# RNF169 (E3 ubiquitin-protein ligase RNF169), Homo sapiens

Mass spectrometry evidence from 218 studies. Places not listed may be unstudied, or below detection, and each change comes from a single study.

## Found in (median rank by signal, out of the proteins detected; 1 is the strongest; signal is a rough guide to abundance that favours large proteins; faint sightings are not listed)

• LP-1 cells	#1500 of 8100 (1 study)
• KBM-7 cells	#1600 of 7500 (1 study)
• OPM-2 cells	#1900 of 8100 (1 study)
• JJN-3 cells	#2200 of 8400 (1 study)
• T-ALL cells	#2100 of 7500 (1 study)
• ABC-1 cells	#1600 of 3300 (1 study)
• iPSC-derived endothelial cells	#2400 of 6700 (1 study)
• HepG2 cells	#2600 of 7900 (4 studies, 740 to 4600)
• SK-N-BE(2) cells	#1900 of 3800 (1 study)
• HL-60 cells	#2600 of 5900 (1 study)
• HFFF-TERT fibroblasts (Homo sapiens with human cytomegalovirus)	#3000 of 7300 (1 study)
• SEM cells	#3200 of 8100 (1 study)
• colorectal tumor	#3700 of 10000 (1 study)
• Kasumi-1 cells	#2200 of 3600 (2 studies, 1900 to 2400)
• D283 Med cells	#3600 of 9600 (1 study)
• CD4+ T cells	#3300 of 7700 (1 study)
• NALM-6 cells	#3400 of 8100 (1 study)
• KM12C cells	#3100 of 6800 (1 study)
• 22Rv1 cells	#2900 of 6100 (2 studies, 2000 to 3900)
• U937 cells	#2900 of 5800 (2 studies, 2600 to 3100)
• NCI-H929 cells	#3500 of 8500 (1 study)
• BT-20 cells	#3500 of 8100 (1 study)
• KM12SM cells	#3200 of 6700 (1 study)
• SU.86.86 cells	#3500 of 7900 (1 study)
• PANC-1 cells	#3500 of 7800 (1 study)
• OV231 cells	#3400 of 7200 (1 study)
• RKO cells	#3200 of 6500 (4 studies, 2900 to 4000)
• THP-1 cells	#3200 of 6100 (4 studies, 2100 to 4000)
• Caco-2 cells	#3600 of 7100 (2 studies, 2700 to 4400)
• MM.1S cells	#3900 of 8300 (1 study)
• KYSE-270 cells	#3900 of 8300 (1 study)
• Jurkat cells	#3600 of 7100 (4 studies, 3300 to 4500)
• SW620 cells	#3600 of 7000 (2 studies, 3100 to 4100)
• 1321N1 cells	#4500 of 11000 (1 study)
• cerebral organoids	#3400 of 6100 (1 study)
• MOLT-4 cells	#3200 of 5600 (2 studies, 2700 to 3800)
• RC-K8 cells	#3800 of 7800 (1 study)
• A549 cells (Homo sapiens with Simian adenovirus Y25 with Severe acute respiratory syndrome coronavirus 2)	#3500 of 6400 (1 study)
• OCI-Ly1 cells	#3900 of 7900 (1 study)
• HT-1080 cells	#4100 of 8500 (2 studies, 3800 to 4400)
• KM12 cells	#3700 of 6700 (1 study)
• T2 cells	#3100 of 4700 (1 study)
• SK-BR-3 cells	#3400 of 5700 (2 studies, 3000 to 3900)
• 293T cells (Homo sapiens with Severe acute respiratory syndrome coronavirus 2)	#4000 of 7600 (1 study)
• 293T cells	#4000 of 7600 (1 study)
• fibroblasts	#4000 of 7600 (1 study)
• BT-549 cells	#3200 of 4800 (1 study)
• K562 cells	#3900 of 7100 (9 studies, middle half 3100 to 4200)
• 1BR3-hTERT cells	#4000 of 7400 (1 study)
• HEK293T cells	#4200 of 8100 (7 studies, 2100 to 5800)
• CD34+ hematopoietic stem/progenitor cells	#3900 of 7000 (1 study)
• PEO1 cells	#3800 of 6300 (1 study)
• PC-3 cells	#4200 of 7700 (2 studies, 3100 to 5300)
• Caco-2 cells (Homo sapiens with Severe acute respiratory syndrome coronavirus 2)	#3900 of 6100 (2 studies, 3300 to 4500)
• Huh7 cells (Homo sapiens with Severe acute respiratory syndrome coronavirus 2)	#4300 of 7600 (1 study)
• MEL202 R625G-DEG cells	#4400 of 7900 (1 study)
• MDA-MB-231-LM2 cells	#3700 of 5600 (1 study)
• HaCaT cells (Homo sapiens with Human alphaherpesvirus 1)	#4100 of 6600 (1 study)
• VCaP cells	#4200 of 7100 (1 study)
• cancer cell lines	#4300 of 7300 (1 study)
• HAP1 cells	#4300 of 7200 (8 studies, middle half 4000 to 4700)
• Flp-In T-REx 293 cells	#4600 of 8300 (1 study)
• SCaBER cells	#3700 of 5400 (1 study)
• A549 cells	#4700 of 8600 (4 studies, 3500 to 6500)
• BT-474 cells	#4400 of 7300 (2 studies, 3300 to 5500)
• HMC3 cells	#4600 of 8100 (2 studies, 4100 to 5100)
• H441 cells	#4500 of 7700 (2 studies, 3800 to 5300)
• HCT116 cells	#4700 of 8300 (7 studies, 3700 to 6000)
• induced pluripotent stem cells	#4400 of 7300 (3 studies, 4300 to 6500)
• N/TERT-1 keratinocytes	#4300 of 6900 (1 study)
• HEK293 cells	#4700 of 8200 (11 studies, middle half 3900 to 5500)
• Calu-3 cells	#4500 of 7400 (1 study)
• embryoid bodies	#4500 of 7200 (1 study)
• foreskin fibroblasts	#4500 of 7200 (1 study)
• glioblastoma cells	#4500 of 7200 (1 study)
• MCF7 cells	#4700 of 7900 (6 studies, 4500 to 6000)
• OVCAR-3 cells	#4900 of 8700 (2 studies, 3700 to 6100)
• mobilized peripheral blood CD34+ cells	#4900 of 8300 (1 study)
• MDA-MB-468 cells	#4900 of 8200 (2 studies, 3900 to 5800)
• KG-1a cells	#4200 of 6000 (1 study)
• U2OS cells	#4800 of 7800 (4 studies, 4300 to 6500)
• HaCaT cells	#4900 of 8100 (2 studies, 3600 to 6100)
• AML cells	#4400 of 6600 (1 study)
• Ishikawa cells	#4500 of 6800 (1 study)
• OV81.2 cells	#4600 of 7200 (1 study)
• SUM159PT cells	#4600 of 7200 (1 study)
• HT-29 cells	#4900 of 8000 (2 studies, 3400 to 6400)
• Mast97 cells	#5200 of 8700 (1 study)
• TIG-3 cells	#4500 of 6700 (1 study)
• T47D cells	#4600 of 6900 (1 study)
• ARPE-19 cells	#5100 of 8300 (1 study)
• prostate cancer cells	#5500 of 9600 (1 study)
• NCI-H660 cells	#5400 of 9500 (1 study)
• LM2 cells	#4800 of 7400 (1 study)
• iPSC-derived cardiomyocytes	#5900 of 11000 (1 study)
• mammary xenograft tumor (Homo sapiens with Mus musculus)	#5100 of 8100 (1 study)
• KCNR cells	#5300 of 8700 (1 study)
• A375 cells	#5000 of 7900 (2 studies, 3900 to 6200)
• SW480 cells	#5100 of 8000 (2 studies, 3800 to 6300)
• Calu-3 cells (Homo sapiens with Severe acute respiratory syndrome coronavirus 2)	#4900 of 7400 (1 study)
• Ewing sarcoma cells	#4900 of 7300 (1 study)
• MAST109 cells	#5300 of 8700 (1 study)
• SK-MEL-28 cells	#6000 of 11000 (1 study)
• MCF7 and T47D cells	#4900 of 7400 (1 study)
• iPSC-derived retinal pigment epithelium	#5000 of 7600 (1 study)
• SH-SY5Y cells	#5500 of 9000 (4 studies, 4500 to 5800)
• SW1990 cells	#4900 of 7000 (1 study)
• leukemic stem/progenitor cells	#5200 of 7800 (1 study)
• LNCaP cells	#5500 of 8800 (1 study)
• BE(2)-C cells	#5100 of 7400 (1 study)
• MDA-MB-231 cells	#5100 of 7300 (8 studies, middle half 3900 to 5700)
• HEK293 Flp-In cells	#5400 of 8400 (1 study)
• cultured cancer cells	#5500 of 8300 (1 study)
• MIA PaCa-2 cells	#5600 of 8600 (1 study)
• MD55A3 cells	#5300 of 7700 (1 study)
• LS180 cells	#6400 of 11000 (1 study)
• Merkel cell carcinoma xenograft tumor (Homo sapiens with Mus musculus)	#6400 of 11000 (1 study)
• A549 cells (Homo sapiens with Influenza A virus)	#5900 of 8800 (2 studies)
• Huh7 cells	#6300 of 9800 (3 studies, 4200 to 6800)
• embryonic stem cells	#6200 of 9300 (2 studies, 5900 to 6500)
• SW1463 cells	#6000 of 8600 (1 study)
• kidney tubular epithelial cells	#6200 of 9200 (1 study)

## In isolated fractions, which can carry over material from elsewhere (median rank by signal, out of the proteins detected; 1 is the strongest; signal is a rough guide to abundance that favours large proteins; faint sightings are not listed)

• HEK293 cells, chromatin	#1200 of 4500 (1 study)

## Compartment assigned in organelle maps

• nucleus	U2OS cells, NCI-H1975 cells, NCI-H2009 cells, NCI-H727 cells, HEK293 cells
• nucleus, including speckles	HCC827 cells, MCF7 cells, NCI-H322 cells, U251 cells
• chromatin	U2OS cells, THP-1 cells, A549 cells

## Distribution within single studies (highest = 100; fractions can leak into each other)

• haematopoietic and lymphoid cancer cell lines 100, esophagus cancer cell lines 81, biliary tract cancer cell lines 80, upper aerodigestive tract cancer cell lines 76, down to central nervous system cancer cell lines 41
• HCC1569 cells 100, LCC2 cells 83, HCC1954 cells 80, HCC1187 cells 80, down to BT-549 cells 57
• SU.86.86 cells 100, KYSE-270 cells 86, TT cells 11, COR-L24 cells 10
• fractions of neural stem cells: nucleus 100, whole 36, cytosol 24

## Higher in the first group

• FBL knockdown vs scrambled control, 48 h [cultured human cells]: 1.5x (n=3)
• FBL knockdown vs scrambled control, 96 h [cultured human cells]: 1.3x (n=3)
• cPDS vs untreated [human HEK293T cells]: 1.7x (n=5)
• MG132 (from 2 h after infection) vs no MG132, in vaccinia virus infection at 12 h [human HFFF-TERT fibroblasts]: 1.7x (n=3)
• NCGC-6782 (1 µM, 24 h) vs DMSO [human HT-1080 cells]: 1.9x (n=4)
• iPSC-derived endothelial cells (day 21) vs undifferentiated iPSCs [human iPSC-derived endothelial cells vs human induced pluripotent stem cells]: 2.9x (n=3)
• day 7 of differentiation vs day 0 iPSCs [human Ff-I01 iPSCs differentiated into hepatocyte-like cells in 2D culture]: 1.5x (n=3)
• TGF-β1 (10 days) vs untreated [human MCF10A cells]: 1.5x (n=2)
• day 120 vs day 40 in hSYN1::dTomato+ neurons [hSYN1::dTomato-positive cells FACS-sorted from telencephalic organoids grown from human H9 dual reporter stem cells]: 1.5x (n=3)
• radioresistant OE33R vs parental radiosensitive OE33P [human OE33 oesophageal adenocarcinoma cells]: 1.6x (n=4)

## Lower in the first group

• 6 Gy irradiation (48 h) vs untreated, in PBRM1 knockout cells [human 1BR3-hTERT immortalized fibroblasts]: 1.6x (n=2)
• PeS-9 (4 µM, 48 h) vs DMSO vehicle [human 22Rv1 prostate cancer cells]: 4.8x (n=3)
• EBV infection (4 days) vs uninfected [primary B cells isolated from human peripheral blood and cultured]: 1.4x (n=3)
• EBV infection (7 days) vs uninfected [primary B cells isolated from human peripheral blood and cultured]: 1.5x (n=3)
• EBV infection (14 days) vs uninfected [primary B cells isolated from human peripheral blood and cultured]: 1.5x (n=3)
• EBV infection (28 days) vs uninfected [primary B cells isolated from human peripheral blood and cultured]: 1.6x (n=3)
• 20 µM E2 vs untreated [human BT474 breast cancer cells]: 2.2x (n=4)
• cortical organoids (IDMA medium) vs undifferentiated iPSCs [10-week cortical organoids differentiated from human induced pluripotent stem cells vs human induced pluripotent stem cells (UCLiOO017-A-1 line)]: quantified only in iPSC (n=3)
• orthochromatic stage vs polychromatophilic stage [FACS-sorted erythroid cells from in vitro differentiation of human CD34+ hematopoietic stem and progenitor cells]: 2x (n=4)
• 5 µM FRB44 vs untreated [patient-derived GNS166 glioma stem cells cultured as adherent neural stem cell cultures]: 2.1x (n=4)
• 5 µM FRB56 vs untreated [patient-derived GNS166 glioma stem cells cultured as adherent neural stem cell cultures]: 2.1x (n=4)
• auxin-induced UPF1 depletion (12 h) vs DMSO [human HCT116 cells with auxin-inducible degron-tagged UPF1]: 1.6x (n=3)
• auxin-induced UPF1 depletion (15 h) vs DMSO [human HCT116 cells with auxin-inducible degron-tagged UPF1]: 1.6x (n=5)
• auxin-induced UPF1 depletion (18 h) vs DMSO [human HCT116 cells with auxin-inducible degron-tagged UPF1]: 1.6x (n=5)
• auxin-induced UPF1 depletion (24 h) vs DMSO [human HCT116 cells with auxin-inducible degron-tagged UPF1]: 1.9x (n=4)
• alternative oxidase expression vs none, in COX6B1 knockout cells [human HEK293 cells]: 2.8x (n=3, technical repeats)
• ATP5F1B knockout vs wild type [human HEK293 cells]: 1.5x (n=3)
• SDHA knockout vs control [human HEK293 cells]: 1.9x (n=3)
• hypoxia (1% O2, 1 week) vs normoxia (21% O2) [human HEK293 wild-type cells]: 1.6x (n=3)
• acetaminophen vs DMSO vehicle [human HepG2 hepatoma cells]: 1.5x (n=3)
• elesclomol with CuCl2 vs vehicle (DMSO) [human HT-1080 fibrosarcoma cells]: 1.4x (n=3)
• PHD2 and GSTP1 double knockout vs control [human HT29 colorectal cancer cells]: 1.8x (n=3)
• replicative senescent vs proliferative [NP-40-insoluble fraction of human IMR90 lung fibroblasts]: 1.6x (n=4)
• replicative senescent vs proliferative, both ATP-supplemented [NP-40-insoluble fraction of human IMR90 lung fibroblasts]: 1.6x (n=4)
• induced hepatocytes vs iPSCs, both control [induced hepatocytes differentiated from human iPSCs in culture vs human induced pluripotent stem cells]: quantified only in iPSC control (n=5)
• Ngn2-induced neurons (18 days) vs hiPSCs [human hiPSC-derived Ngn2-induced neurons vs human hiPSCs]: 3.2x (n=2)
• day 1 vs day 0 of neuronal differentiation [H9 human embryonic stem cells differentiating into induced neurons by NGN2 induction]: 1.4x (n=2)
• day 2 vs day 0 of neuronal differentiation [H9 human embryonic stem cells differentiating into induced neurons by NGN2 induction]: 1.8x (n=2)
• day 4 vs day 0 of neuronal differentiation [H9 human embryonic stem cells differentiating into induced neurons by NGN2 induction]: 1.5x (n=2)
• day 6 vs day 0 of neuronal differentiation [H9 human embryonic stem cells differentiating into induced neurons by NGN2 induction]: 1.7x (n=2); this study has 3 more such comparisons
• day 14 of neuronal induction vs undifferentiated iPSCs [human iPSC-derived cells carrying doxycycline-inducible NGN2, cultured feeder-free]: 2x (n=3)
• day 17 of differentiation vs day 0 [human induced pluripotent stem cells differentiated into keratinocytes in culture]: 1.7x (n=5)
• day 7 of neuronal differentiation vs undifferentiated iPSCs [human KOLF2.1J iPSCs differentiated into neurons in culture]: 1.5x (n=5)
• day 10 of neuronal differentiation vs undifferentiated iPSCs [human KOLF2.1J iPSCs differentiated into neurons in culture]: 1.8x (n=5)
• day 14 of neuronal differentiation vs undifferentiated iPSCs [human KOLF2.1J iPSCs differentiated into neurons in culture]: 1.8x (n=5)
• day 21 of neuronal differentiation vs undifferentiated iPSCs [human KOLF2.1J iPSCs differentiated into neurons in culture]: 1.8x (n=5)
• day 28 of neuronal differentiation vs undifferentiated iPSCs [human KOLF2.1J iPSCs differentiated into neurons in culture]: 1.7x (n=5)
• day 13 of differentiation vs day 0 iPSCs [human Ff-I01 iPSCs differentiated into hepatocyte-like cells in 2D culture]: 1.5x (n=3)
• day 17 of differentiation vs day 0 iPSCs [human Ff-I01 iPSCs differentiated into hepatocyte-like cells in 2D culture]: 1.9x (n=2)
• day 21 of differentiation vs day 0 iPSCs [human Ff-I01 iPSCs differentiated into hepatocyte-like cells in 2D culture]: 1.9x (n=3)
• heat shock (0 h recovery) vs mock shock [NP-40-soluble proteins of human K562 cells]: 1.4x (n=3)
• differentiation day 3 (72 h) vs proliferating myoblasts (day -1) [immortalized human KM155C25 skeletal muscle satellite cells]: 1.6x (n=3)
• differentiation day 4 (96 h) vs proliferating myoblasts (day -1) [immortalized human KM155C25 skeletal muscle satellite cells]: 1.6x (n=3)
• LNCaP prostate cancer cells vs benign RWPE-1 cells, both in MEM [human LNCaP prostate cancer cells vs human RWPE-1 benign prostate epithelial cells]: 1.8x (n=3)
• co-culture with neural progenitor cells vs spheroids alone [human MCF-7 breast cancer cells FACS-sorted from 3D spheroids]: 1.5x (n=4)
• palbociclib (7 days) vs DMSO, in serum-containing medium [human MDA-MB-231 breast cancer cells]: 2.4x (n=2)
• palbociclib (7 days) vs DMSO, serum-free medium for the last 24 h [human MDA-MB-231 breast cancer cells]: 2x (n=3)
• PRLX-93936 (500 nM, 10 h) vs DMSO [human PANC-1 pancreatic cancer cells]: 1.5x (n=3)
• RMC-7977 (168 h) vs DMSO [human PANC-1 pancreatic cancer cells]: 1.8x (n=3)
• vemurafenib-resistant vs vemurafenib-sensitive parental cells [human RKO colon carcinoma cells]: 1.5x (n=7)
• differentiation for 10 days vs undifferentiated, wild type [human SH-SY5Y neuroblastoma cells]: 2x (n=3)
• VZV infection (48 h) vs uninfected [human SK-N-BE2 neuroblastoma cells]: 1.8x (n=12)
• hypoxia vs normoxia, both at pH 6.4 [human SW1222 colorectal cancer cells]: 2.7x (n=3)
• acidic pH 6.4 vs pH 7.4, both in hypoxia [human SW1222 colorectal cancer cells]: 2x (n=3)
• MVA infection (12 h) vs mock-infected (12 h) [PMA-differentiated human THP-1 macrophages]: 1.5x (n=2)
• MVA infection with cytosine arabinoside (12 h) vs mock-infected (12 h) [PMA-differentiated human THP-1 macrophages]: 1.4x (n=2)
• prostratin vs untreated [human U1 promonocytic cells latently infected with HIV-1]: 1.5x (n=3)
• DON plus prostratin vs untreated [human U1 promonocytic cells latently infected with HIV-1]: 1.4x (n=3)

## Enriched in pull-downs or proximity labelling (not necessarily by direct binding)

• GST-Spike tail (1237-1273) pull-down vs GST alone [glutathione-Sepharose pull-downs from human 293T cell lysate]: quantified only in Full tail (n=3)
• BRD9-TurboID vs mCherry-TurboID control [streptavidin pull-downs of biotinylated proteins from human A549 cells expressing BRD9-TurboID vs streptavidin pull-downs of biotinylated proteins from human A549 cells expressing mCherry-TurboID]: 5.2x (n=3)
• anti-SND1 pull-down vs IgG, uninfected cells [co-immunoprecipitations from human A549-ACE2 cells]: 2.6x (n=2)
• anti-SND1 pull-down vs IgG, SARS-CoV-2 infected cells [co-immunoprecipitations from human A549-ACE2 cells]: 3x (n=2)
• organic solvent extraction followed by Ti4+-IMAC capture vs total cell lysate [human 293T cells]: quantified only in Ti4+-IMAC capture (n=3)
• TRMT112-BirA* pull-down vs BirA* alone [BioID streptavidin pull-downs from human HEK293T cells]: 3.7x (n=5)
• TRMT112-BirA* pull-down vs eGFP-BirA* [BioID streptavidin pull-downs from human HEK293T cells]: 6.4x (n=5)
• MAFG miniTurbo pull-down (DMSO) vs NLS-miniTurbo control [streptavidin pull-downs of biotinylated proteins from human HEK293T cells expressing miniTurbo fusions]: 14x (n=2)
• MYB ChIP vs IgG ChIP, both dTAG-treated [ChIP pull-downs of crosslinked chromatin from human Jurkat cells]: quantified only in dTAG MYB (n=4)
• GFP-USP7 pull-down vs GFP alone [anti-GFP pull-downs from human K562 cells]: quantified only in GFP-USP7 (n=3)
• IRF9-TurboID vs TurboID-GFP, both with IFN-α2 for 20 min [streptavidin pull-downs of biotinylated proteins from human MRC-5/hTERT lung fibroblasts expressing TurboID fusions]: quantified only in IRF9 20 min (n=3)
• IRF9-TurboID vs TurboID-GFP, both with IFN-α2 for 120 min [streptavidin pull-downs of biotinylated proteins from human MRC-5/hTERT lung fibroblasts expressing TurboID fusions]: quantified only in IRF9 120 min (n=3)
• TurboID-TRIM52 pull-down vs TurboID-EGFP pull-down, both with epoxomicin [streptavidin pull-downs of biotinylated proteins from human RKO cells expressing TurboID-TRIM52 vs streptavidin pull-downs of biotinylated proteins from human RKO cells expressing TurboID-EGFP]: 3x (n=3)
• RNF4-TULIP2 pull-down vs RNF4-TULIP2-ΔGG pull-down [Ni-NTA pull-downs of RNF4-TULIP2 constructs from human U2OS cells]: quantified only in RNF4-TULIP2 (n=2)
• TurboID-PML wild type vs TurboID alone [streptavidin pull-downs from human U2OS cell lines stably expressing TurboID constructs]: quantified only in PML WT (n=3)
• TurboID-PML wild type vs TurboID alone, both with arsenic trioxide [streptavidin pull-downs from human U2OS cell lines stably expressing TurboID constructs]: quantified only in PML WT ATO (n=3)
• TurboID-Δ133p53β pull-down vs TurboID alone [streptavidin pull-downs from human U2OS Flp-In T-REx cells expressing TurboID fusions, induced with tetracycline for 24 h]: 2.6x (n=3)
• H3K9me3-targeted ProtA-Turbo vs IgG-targeted control [streptavidin pull-downs after antibody-targeted ProtA-Turbo biotinylation in human U937 cells]: 5.3x (n=3)

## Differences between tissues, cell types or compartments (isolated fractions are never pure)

• nucleus vs cytosol, resting cells [Homo sapiens CD4+ T cells]: 7.1x higher (n=3)
• HT-29 cells vs iPSCs [Homo sapiens]: 1.3x higher (n=3)
• HUVECs vs iPSCs [Homo sapiens]: 3x higher (n=3)
• nucleus vs whole cell input [human neural stem cells]: 2.7x higher (n=4)
• nucleus vs cytosol [human neural stem cells]: 3.7x higher (n=4)
• PC3 vs 22RV1 cells, both vehicle controls in full medium [Homo sapiens]: 2.1x lower (n=2)
• RKO cells vs iPSCs [Homo sapiens]: 1.6x higher (n=3)

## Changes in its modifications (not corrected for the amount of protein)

• S247 phosphorylation (Q8NCN4): DYRK1B-SFB overexpression (doxycycline, 36 h) vs DYRK1B control line [human RPE1 epithelial cells]: 1.6x higher (n=2)
• S249 phosphorylation (Q8NCN4): cisplatin for 24 h vs untreated, V5-CT45 cells [human OVCAR5 ovarian cancer cells]: 5.3x higher (n=4)
• S249 phosphorylation (Q8NCN4): DYRK1A(WT)-SFB overexpression vs parental [human RPE-1 retinal pigment epithelial cells]: 1.4x higher (n=4)
• S292 phosphorylation (Q8NCN4): copanlisib (24 h) vs vehicle control (24 h) [human pancreatic ductal adenocarcinoma cells]: 2.6x higher (n=3)
• S292 phosphorylation (Q8NCN4): copanlisib plus subasumstat (24 h) vs vehicle control (24 h) [human pancreatic ductal adenocarcinoma cells]: 2.8x higher (n=3)
• S292 phosphorylation (Q8NCN4): DYRK1B-SFB overexpression (doxycycline, 36 h) vs DYRK1B control line [human RPE1 epithelial cells]: 1.6x higher (n=2)
• S292 phosphorylation (Q8NCN4): DYRK1A(WT)-SFB overexpression vs parental [human RPE-1 retinal pigment epithelial cells]: 2.4x higher (n=4)
• S292 phosphorylation (Q8NCN4): kinase-dead DYRK1A(K188R)-SFB vs wild-type DYRK1A-SFB overexpression [human RPE-1 retinal pigment epithelial cells]: 5.3x lower (n=4)
• S339 phosphorylation (Q8NCN4): 10% serum (10 min) vs untreated [human cardiac myocytes (HCM) in culture]: 1.5x lower (n=4)
• S339 phosphorylation (Q8NCN4): PIM3 overexpression vs control [human liver cancer cells]: 2.3x lower (n=3)
• S339 phosphorylation (Q8NCN4): copanlisib (24 h) vs vehicle control (24 h) [human pancreatic ductal adenocarcinoma cells]: 2.2x higher (n=3)
• S339 phosphorylation (Q8NCN4): copanlisib plus subasumstat (24 h) vs vehicle control (24 h) [human pancreatic ductal adenocarcinoma cells]: 2.2x higher (n=3)
• S339 phosphorylation (Q8NCN4): DYRK1B-SFB overexpression (doxycycline, 36 h) vs DYRK1B control line [human RPE1 epithelial cells]: 1.8x higher (n=2)
• S368 phosphorylation (Q8NCN4): activation for 6 h vs unstimulated [human Jurkat T cells]: 2.8x higher (n=3)
• S368 phosphorylation (Q8NCN4): FGF4 (1 h) vs untreated [human MCF-7 breast cancer cells]: 6.8x lower (n=3)
• S368 and/or S371 and/or S374 phosphorylation (Q8NCN4): ETC-159 (56 h) vs vehicle [orthotopic xenograft tumours of human HPAF-II pancreatic cancer cells in NSG mice]: 4.3x higher (n=5)
• S388 and/or T391 phosphorylation (Q8NCN4): vvDD-IL2 vaccinia virus infection vs mock [human PANC-1 pancreatic carcinoma cells]: 1.5x lower (n=4)
• S403 phosphorylation (Q8NCN4): USP7 inhibitor (2 h) vs untreated [human retinal pigment epithelial cells]: 1.5x higher (n=3)
• S403 phosphorylation (Q8NCN4): USP7 inhibitor (4 h) vs untreated [human retinal pigment epithelial cells]: 1.7x higher (n=2)
• S403 phosphorylation (Q8NCN4): DYRK1B-SFB overexpression (doxycycline, 36 h) vs DYRK1B control line [human RPE1 epithelial cells]: 1.8x higher (n=2)
• S403 phosphorylation (Q8NCN4): DYRK1A(WT)-SFB overexpression vs parental [human RPE-1 retinal pigment epithelial cells]: 2.2x higher (n=4)
• S403 phosphorylation (Q8NCN4): kinase-dead DYRK1A(K188R)-SFB vs wild-type DYRK1A-SFB overexpression [human RPE-1 retinal pigment epithelial cells]: 2.5x lower (n=4)
• S403 phosphorylation (Q8NCN4): LB-100 (4 µM, 12 h) vs untreated [human SW-480 colorectal adenocarcinoma cells]: 1.6x lower (n=4)
• S423 phosphorylation (Q8NCN4): DYRK1B-SFB overexpression (doxycycline, 36 h) vs DYRK1B control line [human RPE1 epithelial cells]: 1.4x lower (n=2)
• S423 phosphorylation (Q8NCN4): DYRK1A(WT)-SFB overexpression vs parental [human RPE-1 retinal pigment epithelial cells]: 1.6x lower (n=4)
• S427 phosphorylation (Q8NCN4): MRTX1257 (24 h) vs DMSO [human MIA PaCa-2 pancreatic cancer cells]: 1.5x lower (n=4)
• S427 phosphorylation (Q8NCN4): kinase-dead DYRK1A(K188R)-SFB vs wild-type DYRK1A-SFB overexpression [human RPE-1 retinal pigment epithelial cells]: 2x higher (n=4)
• S542 phosphorylation (Q8NCN4): copanlisib (24 h) vs vehicle control (24 h) [human pancreatic ductal adenocarcinoma cells]: 2.1x lower (n=3)
• S542 phosphorylation (Q8NCN4): copanlisib plus subasumstat (24 h) vs vehicle control (24 h) [human pancreatic ductal adenocarcinoma cells]: 2.1x lower (n=3)
• S644 phosphorylation (Q8NCN4): 10% serum (10 min) vs untreated [human cardiac myocytes (HCM) in culture]: 6.4x higher (n=4)
• S693 phosphorylation (Q8NCN4): 30 min anti-IgM stimulation vs unstimulated, both with DMSO solvent [human BL-2 Burkitt lymphoma cells]: 1.5x higher (n=2)
• S693 phosphorylation (Q8NCN4): 10% serum (10 min) vs untreated [human BT-474 cells]: 8.2x higher (n=4)
• S693 phosphorylation (Q8NCN4): 10% serum (10 min) vs untreated [human cardiac myocytes (HCM) in culture]: 14x higher (n=4)
• S693 phosphorylation (Q8NCN4): 10% serum (10 min) vs untreated [human DLD-1 cells]: 28x higher (n=4)
• S693 phosphorylation (Q8NCN4): 10% serum (10 min) vs untreated [human HaCaT cells]: 30x higher (n=4)
• S693 phosphorylation (Q8NCN4): additional 10% serum (10 min) vs untreated [human SU-DHL-4 cells]: 2.4x higher (n=4)
• T391 phosphorylation (Q8NCN4): copanlisib (24 h) vs vehicle control (24 h) [human pancreatic ductal adenocarcinoma cells]: 2.9x lower (n=3)
• T391 phosphorylation (Q8NCN4): copanlisib plus subasumstat (24 h) vs vehicle control (24 h) [human pancreatic ductal adenocarcinoma cells]: 2.8x lower (n=3)
• T554 phosphorylation (Q8NCN4): HBSS starvation (1 h) vs fed DMEM [human A549 cells]: 1.7x lower (n=6)
• T554 phosphorylation (Q8NCN4): 30 min anti-IgM stimulation vs unstimulated, both with DMSO solvent [human BL-2 Burkitt lymphoma cells]: 2.6x lower (n=2)
• T554 phosphorylation (Q8NCN4): 8 days vs 0 min of differentiation [human pluripotent stem cells differentiating into cerebral organoids]: 1.4x higher (n=4)